CR1 (Complement receptor type 1) in Homo sapiens

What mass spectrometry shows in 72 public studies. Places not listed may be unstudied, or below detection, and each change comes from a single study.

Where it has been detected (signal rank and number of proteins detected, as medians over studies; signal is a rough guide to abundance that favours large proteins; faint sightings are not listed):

* glomerulus | #150 of 1900 (3 studies, 140 to 690)
* blood neutrophils | #400 of 3500 (10 studies, middle half 370 to 560)
* glomeruli | #420 of 3400 (2 studies, 260 to 590)
* neutrophils | #460 of 2900 (5 studies, 180 to 1000)
* tonsil | #630 of 5000 (1 study)
* blood | #820 of 3400 (1 study)
* low-density neutrophils | #850 of 3200 (1 study)
* gastric tumor tissue immune cells | #760 of 1600 (1 study)
* NB4 cells | #1300 of 3800 (1 study)
* bronchoalveolar lavage fluid | #1500 of 3300 (2 studies, 810 to 2100)
* drain fluid | #1000 of 1500 (1 study)
* pleura | #2000 of 5500 (1 study)
* urine | #1200 of 2100 (2 studies, 1100 to 1400)
* monocyte-derived macrophages | #2100 of 5000 (2 studies, 1700 to 2500)
* sputum | #1500 of 2600 (1 study)
* thrombus | #1500 of 2300 (1 study)
* AML blasts | #2200 of 5000 (1 study)
* peripheral blood leukemia cells | #2500 of 5600 (2 studies, 2200 to 2700)
* monocytes | #2100 of 3900 (1 study)
* pelvis | #2600 of 5400 (1 study)
* vertebra | #2700 of 5700 (1 study)
* peripheral blood AML blasts | #2700 of 5500 (1 study)
* kidney | #2900 of 6400 (1 study)
* skull | #2400 of 4200 (2 studies, 2000 to 2900)
* monocyte-derived mature dendritic cells | #2400 of 3800 (1 study)
* monocyte-derived mature dendritic cells (Homo sapiens with Human alphaherpesvirus 2) | #2500 of 3900 (1 study)
* mature monocyte-derived dendritic cells (Homo sapiens with human herpesvirus 2) | #2700 of 3800 (1 study)
* CD34+ bone marrow cells | #2800 of 4100 (1 study)
* peripheral blood mononuclear cells | #3600 of 6300 (3 studies, 2800 to 4000)
* CD34+ hematopoietic stem/progenitor cells | #3900 of 7000 (1 study)
* melanoma | #4300 of 7300 (1 study)
* iPSC-derived macrophages | #5100 of 9100 (1 study)
* mobilized peripheral blood CD34+ cells | #5400 of 8300 (1 study)
* colorectal tumor | #6700 of 10000 (1 study)

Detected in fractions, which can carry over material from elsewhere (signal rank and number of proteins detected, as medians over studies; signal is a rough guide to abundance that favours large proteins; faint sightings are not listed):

* B cells, cell surface | #5 of 380 (1 study)
* B cells, cell surface (Homo sapiens with Human gammaherpesvirus 4) | #8 of 410 (1 study)
* monocytes, cell surface | #34 of 500 (1 study)
* neutrophils, neutrophil extracellular traps | #50 of 640 (1 study)
* glomerulus, cellular fraction | #220 of 2300 (1 study)
* urine, extracellular vesicles | #330 of 1900 (4 studies, 37 to 740)
* PLB-985 cells, extracellular vesicles | #290 of 1500 (1 study)
* PLB-985 cells, extracellular vesicles (Homo sapiens with Aspergillus fumigatus) | #360 of 1500 (1 study)
* red blood cells, membranes | #320 of 1100 (1 study)
* EBV B lymphoblastoid cells, cell surface | #550 of 2700 (1 study)
* kidney tubulointerstitium, cellular fraction | #520 of 2000 (1 study)

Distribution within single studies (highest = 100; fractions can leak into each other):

* Kupffer cells 100
* EBV B lymphoblastoid cells cell surface 100, BEL-1 cells cell surface 14, RS4;11 cells cell surface 14
* 380 cells 100, COG-LL-356h cells 39, HPB-ALL cells 32, CCRF-SB cells 21, down to MOLT-13 cells 6

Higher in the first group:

* extracellular vesicles isolated from human amniotic fluid; term vs second trimester gestation: 3.1× (n=6)
* sorted CD14++CD16- classical blood monocytes of adults; ARDS vs healthy control: 4.9× (n=4)
* large extracellular vesicles isolated from blood plasma of healthy adults; 7 days storage vs immediate processing, citrate tube: 4.7× (n=3)
* CD34-positive hematopoietic stem cells from mobilized peripheral blood of healthy donors, expanded in vitro; 14 days on 2D polystyrene vs day 0: 2.6× (n=4)
* human HL-60 acute myeloid leukemia cells; venetoclax-azacitidine resistant subline vs parental: 8.5× (n=4)
* human HL-60 clone 15 cells; sodium butyrate (0.5 mM, 5 days) vs undifferentiated: 2.7× (n=4)
* human HL-60 clone 15 cells; sodium butyrate plus IL-5 (5 days) vs undifferentiated: 2.4× (n=4)
* intestinal biopsies (ileum or colon) from newly diagnosed, treatment-naive patients and healthy controls; Crohn's disease vs healthy control: 2.3× (n=67)

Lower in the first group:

* primary B cells isolated from human peripheral blood and cultured; EBV infection (4 days) vs uninfected: 1.6× (n=3)
* primary B cells isolated from human peripheral blood and cultured; EBV infection (7 days) vs uninfected: 1.8× (n=3)
* primary B cells isolated from human peripheral blood and cultured; EBV infection (14 days) vs uninfected: 2.6× (n=3)
* primary B cells isolated from human peripheral blood and cultured; EBV infection (28 days) vs uninfected: 4.1× (n=3)
* surgically resected breast tissue from patients with triple-negative breast cancer; triple-negative breast tumor vs matched adjacent non-tumor tissue: 2.2× (n=9)
* monocyte-derived myeloid cells from healthy human blood donors vs monocytes from healthy human blood donors; M1 macrophages vs monocytes: quantified only in Monocytes (n=3)
* monocyte-derived myeloid cells from healthy human blood donors vs monocytes from healthy human blood donors; M2 macrophages vs monocytes: 2.7× (n=3)
* surface proteins of human monocyte-derived macrophages differentiated in culture from CD14+ blood monocytes; interferon gamma (M1 polarisation) vs M-CSF-only control: 8.1× (n=2)
* in vitro polarized macrophages derived from blood monocytes of healthy donors; M1 polarization (LPS + IFN-gamma) vs M2 polarization (IL-4 + IL-13): 31× (n=3)
* neutrophil extracellular traps released by human blood neutrophils; PAR2 agonist AC 264613 (100 µM, 3 h) vs untreated: 6.8× (n=3)
* urine of people in living kidney transplantation; recipients 4 weeks after transplantation vs donors before transplantation: 1.7× (n=23)

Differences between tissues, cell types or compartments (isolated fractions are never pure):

* Homo sapiens; low-density vs normal-density neutrophils, both from G-CSF-treated donors: 12× lower (n=6)
* Homo sapiens; low-density vs normal-density neutrophils, both after surgery: 23× lower (n=4)
* Homo sapiens cell surface; RS4;11 B-ALL cells vs EBV B lymphoblastoid cells: 7.5× lower (n=3)